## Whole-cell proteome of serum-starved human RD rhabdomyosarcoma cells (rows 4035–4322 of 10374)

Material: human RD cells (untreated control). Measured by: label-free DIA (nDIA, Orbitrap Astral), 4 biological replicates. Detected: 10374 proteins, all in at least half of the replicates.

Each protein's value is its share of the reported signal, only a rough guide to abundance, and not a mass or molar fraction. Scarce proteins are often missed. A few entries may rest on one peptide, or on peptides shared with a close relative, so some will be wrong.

Rank	Symbol	Protein name	Share (ppm)	Found in
4035	STIM1	Stromal interaction molecule 1	28	4/4
4036	MGAT1	Alpha-1,3-mannosyl-glycoprotein 2-beta-N-acetylglucosaminyltransferase	28	4/4
4037	HSD17B7	3-keto-steroid reductase/17-beta-hydroxysteroid dehydrogenase 7	28	4/4
4038	RCC1L	RCC1-like G exchanging factor-like protein	28	4/4
4039	POP4	Ribonuclease P protein subunit p29	28	4/4
4040	COQ9	Ubiquinone biosynthesis protein COQ9, mitochondrial	28	4/4
4041	APAF1	Apoptotic protease-activating factor 1	28	4/4
4042	XXYLT1	Xyloside xylosyltransferase 1	28	4/4
4043	H3-3A	Histone H3.3	28	4/4
4044	USE1	Vesicle transport protein USE1	28	4/4
4045	NDUFB6	NADH dehydrogenase [ubiquinone] 1 beta subcomplex subunit 6	28	4/4
4046	RETREG3	Reticulophagy regulator 3	28	4/4
4047	MAU2	MAU2 chromatid cohesion factor homolog	28	4/4
4048	COL5A2	Collagen alpha-2(V) chain	28	4/4
4049	UPF3B	Regulator of nonsense transcripts 3B	28	4/4
4050	ANAPC5	Anaphase-promoting complex subunit 5	28	4/4
4051	NME2P1	Putative nucleoside diphosphate kinase	28	4/4
4052	MED30	Mediator of RNA polymerase II transcription subunit 30	28	4/4
4053	LUZP2	Leucine zipper protein 2	28	4/4
4054	TXNDC9	Thioredoxin domain-containing protein 9	28	4/4
4055	TRMT2A	tRNA (uracil-5-)-methyltransferase homolog A	28	4/4
4056	NFIA	Nuclear factor 1 A-type	28	4/4
4057	RBM33	RNA-binding protein 33	28	4/4
4058	VPS51	Vacuolar protein sorting-associated protein 51 homolog	28	4/4
4059	SIRT2	NAD-dependent protein deacetylase sirtuin-2	28	4/4
4060	RUNX2	Runt-related transcription factor 2	28	4/4
4061	MT-ND5	NADH-ubiquinone oxidoreductase chain 5	28	4/4
4062	MOCS2	Molybdopterin synthase catalytic subunit	28	4/4
4063	ARMCX2	Armadillo repeat-containing X-linked protein 2	28	4/4
4064	DCAF1	DDB1- and CUL4-associated factor 1	28	4/4
4065	TMEM38B	Trimeric intracellular cation channel type B	28	4/4
4066	COG5	Conserved oligomeric Golgi complex subunit 5	28	4/4
4067	ERCC3	General transcription and DNA repair factor IIH helicase/translocase subunit XPB	28	4/4
4068	DIAPH2	Protein diaphanous homolog 2	28	4/4
4069	STK4	Serine/threonine-protein kinase 4	28	4/4
4070	CDH11	Cadherin-11	28	4/4
4071	RETSAT	All-trans-retinol 13,14-reductase	28	4/4
4072	TERF2	Telomeric repeat-binding factor 2	28	4/4
4073	MTMR6	Phosphatidylinositol-3,5-bisphosphate 3-phosphatase MTMR6	28	4/4
4074	EDEM3	ER degradation-enhancing alpha-mannosidase-like protein 3	28	4/4
4075	TRIM32	E3 ubiquitin-protein ligase TRIM32	28	4/4
4076	GTF2E2	Transcription initiation factor IIE subunit beta	28	4/4
4077	RPAP1	RNA polymerase II-associated protein 1	28	4/4
4078	RARS2	Probable arginine--tRNA ligase, mitochondrial	28	4/4
4079	STK17A	Serine/threonine-protein kinase 17A	28	4/4
4080	POGLUT1	Protein O-glucosyltransferase 1	28	4/4
4081	YTHDC2	3'-5' RNA helicase YTHDC2	28	4/4
4082	PIK3CG	Phosphatidylinositol 4,5-bisphosphate 3-kinase catalytic subunit gamma isoform	28	4/4
4083	CHRNA1	Acetylcholine receptor subunit alpha	28	4/4
4084	TBCC	Tubulin-specific chaperone C	28	4/4
4085	DUS3L	tRNA-dihydrouridine(47) synthase [NAD(P)(+)]-like	28	4/4
4086	CSNK1D	Casein kinase I isoform delta	28	4/4
4087	GNB1L	Guanine nucleotide-binding protein subunit beta-like protein 1	28	4/4
4088	GATB	Glutamyl-tRNA(Gln) amidotransferase subunit B, mitochondrial	28	4/4
4089	CNOT6	CCR4-NOT transcription complex subunit 6	28	4/4
4090	PRKAA2	5'-AMP-activated protein kinase catalytic subunit alpha-2	28	4/4
4091	VPS13C	Intermembrane lipid transfer protein VPS13C	28	4/4
4092	AK4	Adenylate kinase 4, mitochondrial	28	4/4
4093	GATD1	Glutamine amidotransferase-like class 1 domain-containing protein 1	28	4/4
4094	GAK	Cyclin-G-associated kinase	28	4/4
4095	KRI1	Protein KRI1 homolog	28	4/4
4096	MLLT1	Protein ENL	28	4/4
4097	SHPK	Sedoheptulokinase	28	4/4
4098	MDP1	Magnesium-dependent phosphatase 1	28	4/4
4099	SMAP	Small acidic protein	28	4/4
4100	SUDS3	Sin3 histone deacetylase corepressor complex component SDS3	28	4/4
4101	TMEM106B	Transmembrane protein 106B	28	4/4
4102	MGAT2	Alpha-1,6-mannosyl-glycoprotein 2-beta-N-acetylglucosaminyltransferase	28	4/4
4103	OS9	Protein OS-9	28	4/4
4104	ERBIN	Erbin	28	4/4
4105	TAF2	Transcription initiation factor TFIID subunit 2	27	4/4
4106	TIMM10	Mitochondrial import inner membrane translocase subunit Tim10	27	4/4
4107	XPO6	Exportin-6	27	4/4
4108	ELOA	Elongin-A	27	4/4
4109	MORF4L1	Mortality factor 4-like protein 1	27	4/4
4110	CUL7	Cullin-7	27	4/4
4111	ELMO2	Engulfment and cell motility protein 2	27	4/4
4112	POLR3F	DNA-directed RNA polymerase III subunit RPC6	27	4/4
4113	FRYL	Protein furry homolog-like	27	4/4
4114	PPP1R3D	Protein phosphatase 1 regulatory subunit 3D	27	4/4
4115	ATP7A	Copper-transporting ATPase 1	27	4/4
4116	COMMD7	COMM domain-containing protein 7	27	4/4
4117	DHODH	Dihydroorotate dehydrogenase (quinone), mitochondrial	27	4/4
4118	BRAP	BRCA1-associated protein	27	4/4
4119	JAGN1	Protein jagunal homolog 1	27	4/4
4120	BCL7C	B-cell CLL/lymphoma 7 protein family member C	27	4/4
4121	SLC7A2	Cationic amino acid transporter 2	27	4/4
4122	ASL	Argininosuccinate lyase	27	4/4
4123	NUSAP1	Nucleolar and spindle-associated protein 1	27	4/4
4124	HINT3	Adenosine 5'-monophosphoramidase HINT3	27	4/4
4125	TJP2	Tight junction protein 2	27	4/4
4126	ALG6	Dolichyl pyrophosphate Man9GlcNAc2 alpha-1,3-glucosyltransferase	27	4/4
4127	ALDH1L2	Mitochondrial 10-formyltetrahydrofolate dehydrogenase	27	4/4
4128	CHMP1B	Charged multivesicular body protein 1b	27	4/4
4129	LAMA1	Laminin subunit alpha-1	27	4/4
4130	H1-1	Histone H1.1	27	4/4
4131	TPBG	Trophoblast glycoprotein	27	4/4
4132	NFKBIB	NF-kappa-B inhibitor beta	27	4/4
4133	PITRM1	Presequence protease, mitochondrial	27	4/4
4134	PRKCD	Protein kinase C delta type	27	4/4
4135	HERC1	Probable E3 ubiquitin-protein ligase HERC1	27	4/4
4136	SEPTIN8	Septin-8	27	4/4
4137	RAB11FIP1	Rab11 family-interacting protein 1	27	4/4
4138	KCNT1	Potassium channel subfamily T member 1	27	3/4
4139	TIMP3	Metalloproteinase inhibitor 3	27	4/4
4140	ITPR1	Inositol 1,4,5-trisphosphate-gated calcium channel ITPR1	27	4/4
4141	SEL1L	Protein sel-1 homolog 1	27	4/4
4142	UQCC6	Ubiquinol-cytochrome c reductase complex assembly factor 6	27	4/4
4143	SAP130	Histone deacetylase complex subunit SAP130	27	4/4
4144	TRAF2	TNF receptor-associated factor 2	27	4/4
4145	POLRMT	DNA-directed RNA polymerase, mitochondrial	27	4/4
4146	ANKMY2	Ankyrin repeat and MYND domain-containing protein 2	27	4/4
4147	ACBD5	Acyl-CoA-binding domain-containing protein 5	27	4/4
4148	RBM7	RNA-binding protein 7	27	4/4
4149	RIPOR1	Rho family-interacting cell polarization regulator 1	27	4/4
4150	TOM1L1	TOM1-like protein 1	27	4/4
4151	RIPK1	Receptor-interacting serine/threonine-protein kinase 1	27	4/4
4152	GRIPAP1	GRIP1-associated protein 1	27	4/4
4153	HMG20A	High mobility group protein 20A	27	4/4
4154	DCUN1D1	DCN1-like protein 1	27	4/4
4155	IDH3G	Isocitrate dehydrogenase [NAD] subunit gamma, mitochondrial	27	4/4
4156	CAB39L	Calcium-binding protein 39-like	27	4/4
4157	RWDD1	RWD domain-containing protein 1	27	4/4
4158	CCDC88A	Girdin	27	4/4
4159	MED23	Mediator of RNA polymerase II transcription subunit 23	27	4/4
4160	NT5C3A	Cytosolic 5'-nucleotidase 3A	27	4/4
4161	DPH1	2-(3-amino-3-carboxypropyl)histidine synthase subunit 1	27	4/4
4162	STAG1	Cohesin subunit SA-1	27	4/4
4163	HSBP1	Heat shock factor-binding protein 1	27	4/4
4164	SELENOI	Ethanolaminephosphotransferase 1	27	4/4
4165	PXMP2	Peroxisomal membrane protein 2	27	4/4
4166	RPP25L	Ribonuclease P protein subunit p25-like protein	27	4/4
4167	MED27	Mediator of RNA polymerase II transcription subunit 27	27	4/4
4168	MCRIP1	Mapk-regulated corepressor-interacting protein 1	27	4/4
4169	MFN1	Mitofusin-1	27	4/4
4170	MT-ND1	NADH-ubiquinone oxidoreductase chain 1	27	4/4
4171	RIC8B	Chaperone Ric-8B	27	4/4
4172	CRYBG1	Beta/gamma crystallin domain-containing protein 1	27	4/4
4173	NUDCD3	NudC domain-containing protein 3	27	4/4
4174	UQCC2	Ubiquinol-cytochrome c reductase complex assembly factor 2	27	4/4
4175	IRAK4	Interleukin-1 receptor-associated kinase 4	27	4/4
4176	FBXO7	F-box only protein 7	27	4/4
4177	ARPIN	Arpin	27	4/4
4178	POGLUT2	Protein O-glucosyltransferase 2	27	4/4
4179	HMMR	Hyaluronan mediated motility receptor	27	4/4
4180	SLC30A1	Proton-coupled zinc antiporter SLC30A1	27	4/4
4181	ADAM9	Disintegrin and metalloproteinase domain-containing protein 9	27	4/4
4182	ATF7IP	Activating transcription factor 7-interacting protein 1	27	4/4
4183	TRIQK	Triple QxxK/R motif-containing protein	27	3/4
4184	PTGR3	Prostaglandin reductase 3	27	4/4
4185	ARSB	Arylsulfatase B	27	4/4
4186	INTS10	Integrator complex subunit 10	27	4/4
4187	NCOR2	Nuclear receptor corepressor 2	27	4/4
4188	TACC3	Transforming acidic coiled-coil-containing protein 3	27	4/4
4189	SSBP3	Single-stranded DNA-binding protein 3	27	4/4
4190	GNL3L	Guanine nucleotide-binding protein-like 3-like protein	27	4/4
4191	SMYD3	Histone-lysine N-methyltransferase SMYD3	27	4/4
4192	CUTC	Copper homeostasis protein cutC homolog	27	4/4
4193	HMG20B	SWI/SNF-related matrix-associated actin-dependent regulator of chromatin subfamily E member 1-related	27	4/4
4194	VPS33B	Vacuolar protein sorting-associated protein 33B	27	4/4
4195	TGFB1I1	Transforming growth factor beta-1-induced transcript 1 protein	27	4/4
4196	PCYT1A	Choline-phosphate cytidylyltransferase A	26	4/4
4197	PALM	Paralemmin-1	26	4/4
4198	PUDP	Pseudouridine-5'-phosphatase	26	4/4
4199	GOLGB1	Golgin subfamily B member 1	26	4/4
4200	CGGBP1	CGG triplet repeat-binding protein 1	26	4/4
4201	PLBD1	Phospholipase B-like 1	26	4/4
4202	MFGE8	Lactadherin	26	4/4
4203	CHAF1A	Chromatin assembly factor 1 subunit A	26	4/4
4204	GULP1	PTB domain-containing engulfment adapter protein 1	26	4/4
4205	NME7	Nucleoside diphosphate kinase homolog 7	26	4/4
4206	ARHGEF18	Rho guanine nucleotide exchange factor 18	26	4/4
4207	GTPBP10	GTP-binding protein 10	26	4/4
4208	VIRMA	Protein virilizer homolog	26	4/4
4209	NCAPG2	Condensin-2 complex subunit G2	26	4/4
4210	LPCAT4	Lysophospholipid acyltransferase LPCAT4	26	4/4
4211	ITSN2	Intersectin-2	26	4/4
4212	OBSL1	Obscurin-like protein 1	26	4/4
4213	HMOX1	Heme oxygenase 1	26	4/4
4214	CTU1	Cytoplasmic tRNA 2-thiolation protein 1	26	4/4
4215	IRF3	Interferon regulatory factor 3	26	4/4
4216	COMMD9	COMM domain-containing protein 9	26	4/4
4217	TAP1	Antigen peptide transporter 1	26	4/4
4218	FANCD2	Fanconi anemia group D2 protein	26	4/4
4219	SLC52A2	Solute carrier family 52, riboflavin transporter, member 2	26	4/4
4220	RNASEH2A	Ribonuclease H2 subunit A	26	4/4
4221	MKRN2	E3 ubiquitin-protein ligase makorin-2	26	4/4
4222	VPS53	Vacuolar protein sorting-associated protein 53 homolog	26	4/4
4223	WIPF2	WAS/WASL-interacting protein family member 2	26	4/4
4224	MAP2K4	Dual specificity mitogen-activated protein kinase kinase 4	26	4/4
4225	MEA1	Male-enhanced antigen 1	26	4/4
4226	ID1	DNA-binding protein inhibitor ID-1	26	4/4
4227	CBX4	E3 SUMO-protein ligase CBX4	26	4/4
4228	DECR2	Peroxisomal 2,4-dienoyl-CoA reductase [(3E)-enoyl-CoA-producing]	26	4/4
4229	CAPN7	Calpain-7	26	4/4
4230	ATP6V1D	V-type proton ATPase subunit D	26	4/4
4231	KDM3A	Lysine-specific demethylase 3A	26	4/4
4232	METTL5	rRNA N(6)-adenosine-methyltransferase METTL5	26	4/4
4233	PACSIN3	Protein kinase C and casein kinase substrate in neurons protein 3	26	4/4
4234	ZNF394	Zinc finger protein 394	26	4/4
4235	TGM2	Protein-glutamine gamma-glutamyltransferase 2	26	4/4
4236	BPGM	Bisphosphoglycerate mutase	26	4/4
4237	GCC2	GRIP and coiled-coil domain-containing protein 2	26	4/4
4238	PSME3IP1	PSME3-interacting protein	26	4/4
4239	MED25	Mediator of RNA polymerase II transcription subunit 25	26	4/4
4240	CSPG4	Chondroitin sulfate proteoglycan 4	26	4/4
4241	TANC1	Protein TANC1	26	4/4
4242	GBP1	Guanylate-binding protein 1	26	4/4
4243	MTIF2	Translation initiation factor IF-2, mitochondrial	26	4/4
4244	NR3C1	Glucocorticoid receptor	26	4/4
4245	VGLL2	Transcription cofactor vestigial-like protein 2	26	4/4
4246	CDKN2C	Cyclin-dependent kinase 4 inhibitor C	26	4/4
4247	G6PC3	Glucose-6-phosphatase 3	26	4/4
4248	ADPRM	Manganese-dependent ADP-ribose/CDP-alcohol diphosphatase	26	4/4
4249	TUBB8	Tubulin beta-8 chain	26	4/4
4250	ARHGEF10	Rho guanine nucleotide exchange factor 10	26	4/4
4251	KIF1C	Kinesin-like protein KIF1C	26	4/4
4252	AVL9	Late secretory pathway protein AVL9 homolog	26	4/4
4253	MICU1	Calcium uptake protein 1, mitochondrial	26	4/4
4254	ISOC2	Isochorismatase domain-containing protein 2	26	4/4
4255	EMP3	Epithelial membrane protein 3	26	4/4
4256	SLFN5	Schlafen family member 5	26	4/4
4257	TASOR	Protein TASOR	26	4/4
4258	LDLR	Low-density lipoprotein receptor	26	4/4
4259	LRRC8C	Volume-regulated anion channel subunit LRRC8C	26	4/4
4260	MTG1	Mitochondrial ribosome-associated GTPase 1	26	4/4
4261	RAB12	Ras-related protein Rab-12	26	4/4
4262	EHMT2	Histone-lysine N-methyltransferase EHMT2	26	4/4
4263	PRKCA	Protein kinase C alpha type	26	4/4
4264	BAG5	BAG family molecular chaperone regulator 5	26	4/4
4265	IRS1	Insulin receptor substrate 1	26	4/4
4266	STX6	Syntaxin-6	26	4/4
4267	KDSR	3-ketodihydrosphingosine reductase	26	4/4
4268	CIT	Citron Rho-interacting kinase	26	4/4
4269	NRCAM	Neuronal cell adhesion molecule	26	4/4
4270	PHLDB1	Pleckstrin homology-like domain family B member 1	26	4/4
4271	C1D	Nuclear nucleic acid-binding protein C1D	26	4/4
4272	ANKRD52	Serine/threonine-protein phosphatase 6 regulatory ankyrin repeat subunit C	26	4/4
4273	ATP5F1E/ATP5F1EP2	ATP synthase F(1) complex subunit epsilon, mitochondrial	26	4/4
4274	TCEAL3	Transcription elongation factor A protein-like 3	26	4/4
4275	ADAM10	Disintegrin and metalloproteinase domain-containing protein 10	26	4/4
4276	MRPS24	Small ribosomal subunit protein uS3m	26	4/4
4277	PHF8	Histone lysine demethylase PHF8	26	4/4
4278	LRRC41	Leucine-rich repeat-containing protein 41	26	4/4
4279	ECE1	Endothelin-converting enzyme 1	26	4/4
4280	GFM2	Ribosome-releasing factor 2, mitochondrial	26	4/4
4281	POLR3D	DNA-directed RNA polymerase III subunit RPC4	26	4/4
4282	TBC1D17	TBC1 domain family member 17	26	4/4
4283	MTHFS	5-formyltetrahydrofolate cyclo-ligase	26	4/4
4284	CAPN5	Calpain-5	26	4/4
4285	GPD1L	Glycerol-3-phosphate dehydrogenase 1-like protein	26	4/4
4286	AP3S2	AP-3 complex subunit sigma-2	26	4/4
4287	EML6	Echinoderm microtubule-associated protein-like 6	26	4/4
4288	EXTL2	Exostosin-like 2	26	4/4
4289	CGAS	Cyclic GMP-AMP synthase	26	4/4
4290	MCCC1	Methylcrotonoyl-CoA carboxylase subunit alpha, mitochondrial	26	4/4
4291	BAG4	BAG family molecular chaperone regulator 4	25	4/4
4292	CAMSAP2	Calmodulin-regulated spectrin-associated protein 2	25	4/4
4293	PRKAR1B	cAMP-dependent protein kinase type I-beta regulatory subunit	25	4/4
4294	SLC27A1	Long-chain fatty acid transport protein 1	25	4/4
4295	AGPAT3	1-acyl-sn-glycerol-3-phosphate acyltransferase gamma	25	4/4
4296	CDC20	Cell division cycle protein 20 homolog	25	4/4
4297	NOA1	Nitric oxide-associated protein 1	25	4/4
4298	UBR2	E3 ubiquitin-protein ligase UBR2	25	4/4
4299	ACSF2	Medium-chain acyl-CoA ligase ACSF2, mitochondrial	25	4/4
4300	MTHFR	Methylenetetrahydrofolate reductase (NADPH)	25	4/4
4301	CARD19	Caspase recruitment domain-containing protein 19	25	4/4
4302	DPYD	Dihydropyrimidine dehydrogenase [NADP(+)]	25	4/4
4303	GOLM1	Golgi membrane protein 1	25	4/4
4304	BSDC1	BSD domain-containing protein 1	25	4/4
4305	TRIM47	E3 ubiquitin-protein ligase TRIM47	25	4/4
4306	SFT2D3	Vesicle transport protein SFT2C	25	4/4
4307	EEF1AKMT2	EEF1A lysine methyltransferase 2	25	4/4
4308	EIF1AD	Probable RNA-binding protein EIF1AD	25	4/4
4309	CDK5RAP1	Mitochondrial tRNA methylthiotransferase CDK5RAP1	25	4/4
4310	PIP4K2B	Phosphatidylinositol 5-phosphate 4-kinase type-2 beta	25	4/4
4311	MIPEP	Mitochondrial intermediate peptidase	25	4/4
4312	ABCD2	ATP-binding cassette sub-family D member 2	25	4/4
4313	GSKIP	GSK3B-interacting protein	25	4/4
4314	CLIC5	Chloride intracellular channel protein 5	25	4/4
4315	USP40	Ubiquitin carboxyl-terminal hydrolase 40	25	4/4
4316	AURKAIP1	Small ribosomal subunit protein mS38	25	4/4
4317	FYTTD1	UAP56-interacting factor	25	4/4
4318	MLIP	Muscular LMNA-interacting protein	25	4/4
4319	PDLIM2	PDZ and LIM domain protein 2	25	4/4
4320	KIF14	Kinesin-like protein KIF14	25	4/4
4321	AHCYL2	Adenosylhomocysteinase 3	25	4/4
4322	PRKD1	Serine/threonine-protein kinase D1	25	4/4